Title: g3bp2a (GTPase activating protein (SH3 domain) binding protein 2), Danio rerio

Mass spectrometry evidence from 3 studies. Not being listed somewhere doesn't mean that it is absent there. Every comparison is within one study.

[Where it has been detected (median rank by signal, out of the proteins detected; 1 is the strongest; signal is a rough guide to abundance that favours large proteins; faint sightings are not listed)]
* testis [rank 480 of 1100 (1 study)]
* sperm [rank 2200 of 4700 (1 study)]
* PAC2 cells [rank 3100 of 6400 (1 study)]